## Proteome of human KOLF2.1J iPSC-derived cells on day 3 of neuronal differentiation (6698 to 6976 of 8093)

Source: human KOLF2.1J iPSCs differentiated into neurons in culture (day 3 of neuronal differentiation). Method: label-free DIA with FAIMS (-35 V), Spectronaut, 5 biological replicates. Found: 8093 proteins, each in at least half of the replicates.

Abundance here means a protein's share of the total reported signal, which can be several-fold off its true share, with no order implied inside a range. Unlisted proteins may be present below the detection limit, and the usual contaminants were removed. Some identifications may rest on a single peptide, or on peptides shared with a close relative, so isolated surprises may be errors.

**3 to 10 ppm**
  ABCD1
  ABHD4
  ACVR1
  AGPAT2
  ALG3
  ALKBH8
  AMMECR1
  AMOT
  APOBEC3C
  ARHGAP18
  ARHGAP26
  AS3MT
  ATN1
  ATRIP
  ATRNL1
  AUTS2
  BARD1
  BBOX1
  BGN
  BICD2
  BIRC5
  BLOC1S4
  BLTP3B
  BNIP3L
  BOLA3
  BRAF
  BRCA1
  BTD
  BUB1
  C9orf72
  CA14
  CACHD1
  CBX4
  CCDC127
  CCNJ
  CD248
  CDC7
  CDCA7
  CEFIP
  CFAP97
  CHAC2
  CHMP4A
  CLEC16A
  CLN3
  CNTN6
  CNTROB
  COBL
  COMMD9
  COP1
  COPS7A
  COX15
  CPXM1
  CRAMP1
  CTDSPL
  DDX60
  DENND11
  DENND4B
  DHRSX
  DIXDC1
  DNAAF9
  DNAJC25
  DOCK5
  DYNC2H1
  DYNC2I1
  DYRK1B
  EEIG2
  EGFL7
  EHD3
  EMC1
  EPG5
  ESRP1
  ESRRA
  FABP7
  FAM133B
  FAM83H
  FBRSL1
  FBXL4
  FGD6
  FGF14
  FHIP1B
  FKBP14
  FOXP4
  FTSJ1
  GAB2
  GAREM1
  GAS1
  GCC2
  GCNT2
  GLCCI1
  GLCE
  GNB4
  GNPDA2
  GPC3
  GPD1L
  GPS2
  H1-6
  HAPLN4
  HAUS4
  HEATR5A
  INAVA
  INO80D
  INPP5J
  INTS12
  INVS
  IQCB1
  ITGA1
  JARID2
  KLHL26
  KLHL4
  KLHL9
  KPNA5
  LAGE3
  LAMP2
  LCORL
  LGALSL
  LMOD1
  LPIN1
  LRIG2
  LRP6
  LRRC1
  MAP3K3
  MAPK12
  MAST2
  MCPH1
  MDM4
  METTL17
  MIER3
  MIS18A
  MKRN2
  MLLT11
  MME
  MMP15
  MMP23B
  MORC3
  MORF4L2
  MPPED2
  MRPL10
  MRPS12
  MTIF3
  MTM1
  MVB12B
  MYO9A
  MYSM1
  NBR1
  NDFIP1
  NR2C2
  NUDT14
  OBSCN
  OFD1
  OPTN
  OTUD7A
  PAAT
  PANX1
  PAX5
  PEA15
  PEAK1
  PEG10
  PEX5L
  PGAP2
  PGBD1
  PGGHG
  PHAX
  PHF1
  PHF12
  PHF13
  PIGX
  PIK3CA
  PIPOX
  PJA1
  PLBD1
  PLCH2
  PLEKHA3
  PLEKHF1
  PLEKHG4B
  PLEKHM2
  PLPPR3
  PMAIP1
  POC1A
  POMT1
  POMT2
  PPP1R11
  PRKCQ
  PRR14
  PTER
  PTPN21
  PTPN5
  PTPRU
  RAB33B
  RAB36
  RAD54B
  RASA3
  RBM41
  RECK
  RENBP
  RFTN1
  RFWD3
  RFXAP
  RNF145
  RNF26
  RPUSD4
  RTN3
  RTN4RL1
  SASH1
  SBNO2
  SDHAF3
  SEC22A
  SEL1L
  SELENOS
  SEPTIN4
  SETD9
  SH3D19
  SHKBP1
  SIAE
  SIRT7
  SLBP
  SLC12A6
  SLC20A2
  SLC25A32
  SLC39A1
  SLC4A2
  SLFN13
  SLX4IP
  SMTN
  SMURF2
  SNCA
  SNUPN
  SNX11
  SOS2
  SP4
  SSTR2
  STAMBPL1
  STK17B
  STK35
  STRADA
  SYNGAP1
  SYVN1
  TAF8
  TBC1D10A
  TFAP4
  TGFBI
  TLE5
  TMA7
  TMEM115
  TMEM184C
  TNFRSF10B
  TPRG1L
  TRAPPC14
  TRIM11
  TRIM37
  TRIM5
  TRIM65
  TTC39C
  UGCG
  UNC5D
  USP25
  USP31
  VPS53
  WDR20
  WDR24
  WDR4
  ZBTB46
  ZBTB48
  ZC3H12C
  ZC3H6
  ZDHHC3
  ZFP62
  ZIK1
  ZMYM1
  ZNF146
  ZNF205
  ZNF282
  ZNF330
  ZNF354C
  ZNF397
  ZNF649
  ZNF654
  ZNF93
  ZSCAN12
  ZSCAN21